CYB561D2 Transmembrane reductase CYB561D2 in Homo sapiens [O14569]

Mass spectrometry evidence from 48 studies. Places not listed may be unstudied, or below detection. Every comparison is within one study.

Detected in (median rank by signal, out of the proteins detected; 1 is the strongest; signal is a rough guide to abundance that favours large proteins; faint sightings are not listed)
- jejunal enterocytes; rank 1500 of 6200 (1 study)
- NCI-H1975 cells; rank 1800 of 7900 (1 study)
- jejunal enteroids; rank 1700 of 6700 (1 study)
- IMR-90 cells; rank 1900 of 7500 (1 study)
- SK-MEL-2 cells; rank 2000 of 8000 (1 study)
- bronchoalveolar lavage fluid; rank 1600 of 4600 (1 study)
- iPSC-derived microglia; rank 1900 of 5000 (2 studies, 1700 to 2000)
- jejunal mucosa; rank 2200 of 6400 (1 study)
- SK-MEL-147 cells; rank 2600 of 8000 (1 study)
- LPS141 cells; rank 2700 of 8200 (1 study)
- BLM cells; rank 2600 of 7700 (1 study)
- cultured cancer cells; rank 2800 of 8300 (1 study)
- hepatic stellate cells; rank 2500 of 6400 (1 study)
- NCI-H2030 cells; rank 2800 of 7900 (1 study)
- hepatocytes; rank 2200 of 4800 (4 studies, 2100 to 2900)
- primary hepatocytes; rank 2600 of 5400 (2 studies, 2300 to 2800)
- bile duct; rank 2500 of 4600 (1 study)
- liver sinusoidal endothelial cells; rank 3200 of 6800 (1 study)
- sperm; rank 3100 of 6800 (2 studies, 1700 to 4600)
- DLD-1 cells; rank 3600 of 8900 (3 studies, 2900 to 5200)
- Caco-2 cells; rank 2800 of 5200 (1 study)
- SW480 cells; rank 3800 of 8800 (2 studies, 1400 to 6200)
- A431 cells; rank 3800 of 7900 (1 study)
- enteroids; rank 3400 of 6300 (1 study)
- MDA-MB-231 cells; rank 4400 of 9500 (2 studies, 3700 to 5100)
- Jurkat cells; rank 4200 of 8400 (3 studies, 2500 to 4900)
- PEO1 cells; rank 3800 of 6300 (1 study)
- dermal fibroblasts; rank 4000 of 6400 (3 studies, 4000 to 4300)
- OV231 cells; rank 4400 of 7200 (1 study)
- PC-3 cells; rank 4500 of 7200 (2 studies, 4100 to 4800)
- MV4-11 cells; rank 4500 of 6700 (3 studies, 2400 to 5300)
- induced pluripotent stem cells; rank 4900 of 8000 (2 studies, 4500 to 5400)
- Huh7 cells; rank 5400 of 9000 (2 studies, 5300 to 5400)
- HEK293 cells; rank 4900 of 7100 (3 studies, 3300 to 5400)
- HEK293T cells; rank 5700 of 9100 (2 studies, 4900 to 6500)

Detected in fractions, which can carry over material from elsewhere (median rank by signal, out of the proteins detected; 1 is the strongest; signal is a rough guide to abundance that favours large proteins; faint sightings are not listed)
- IMR-90 cells, soluble fraction; rank 940 of 7100 (1 study)
- induced pluripotent stem cells, mitochondria-enriched membranes; rank 880 of 3300 (1 study)

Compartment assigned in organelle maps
- golgi apparatus (UniProt gives endoplasmic reticulum and cytoplasmic vesicle membrane); HEK293 cells

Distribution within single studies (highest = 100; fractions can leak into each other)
- PLC/PRF/5 cells 100, SNU-387 cells 81, HuH-1 cells 54, SNU-182 cells 49, down to Huh7 cells 30
- NCI-H1975 cells 100, SK-MEL-2 cells 79, SK-MEL-147 cells 53, Jurkat cells 53, down to K562 cells 24
- PLC/PRF/5 cells 100, SNU-387 cells 80, HuH-1 cells 55, PH5CH-LTm cells 52, down to Huh7 cells 31

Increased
- 22Rv1 prostate cancer cells vs benign RWPE-1 cells, both in MEM, in human 22Rv1 prostate cancer cells vs human RWPE-1 benign prostate epithelial cells: 2.2x (n=3)
- chronic heat stress 39 °C for 4 days vs 37 °C, Hsp90α knockout, in human HEK293T cells: 1.5x (n=3)
- day 7 of neuronal differentiation vs undifferentiated iPSCs, in human KOLF2.1J iPSCs differentiated into neurons in culture: 2.8x (n=5)
- day 10 of neuronal differentiation vs undifferentiated iPSCs, in human KOLF2.1J iPSCs differentiated into neurons in culture: 1.7x (n=5)
- LNCaP prostate cancer cells vs benign RWPE-1 cells, both in MEM, in human LNCaP prostate cancer cells vs human RWPE-1 benign prostate epithelial cells: 2.4x (n=3)
- 10 nM R1881 vs ethanol vehicle, in human LNCaP cells grown in charcoal-stripped serum medium: 1.8x (n=3)
- wheldone (1 µM, 24 h) vs DMSO, in human OV231 ovarian cancer cells: 1.7x (n=3)
- PC3 prostate cancer cells vs benign RWPE-1 cells, both in MEM, in human PC3 prostate cancer cells vs human RWPE-1 benign prostate epithelial cells: 2.7x (n=3)
- temozolomide for 6 days vs untreated, in human U251 glioblastoma cells under continuous temozolomide treatment: 1.6x (n=5)
- temozolomide for 10 days vs untreated, in human U251 glioblastoma cells under continuous temozolomide treatment: 1.8x (n=5)
- temozolomide for 13 days vs untreated, in human U251 glioblastoma cells under continuous temozolomide treatment: 1.6x (n=5)

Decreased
- TNFa-mix vs untreated, in human Caco-2 cells: 2x (n=6)
- iPSC 201B7 vs parental dermal fibroblasts, in human induced pluripotent stem cells 201B7 vs human dermal fibroblasts HDF1388 in culture: 2.5x (n=3)
- PUM2 siRNA vs non-targeting siRNA, in human KGN granulosa tumor cells: 2.4x (n=3)
- long-term estrogen-deprived (LTED) vs parental, both serum-starved and unstimulated, in human MCF7 breast cancer cells: 3.7x (n=3)
- TBXT-inhibiting DARPin D4 vs control DARPin E3_5, both with IGFBP3 knockout, in human UM-Chor1 chordoma cells expressing Cas9: 2.1x (n=3)

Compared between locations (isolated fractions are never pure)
- liver sinusoidal endothelial cells vs hepatocytes, in Homo sapiens: 2.4x lower (n=3)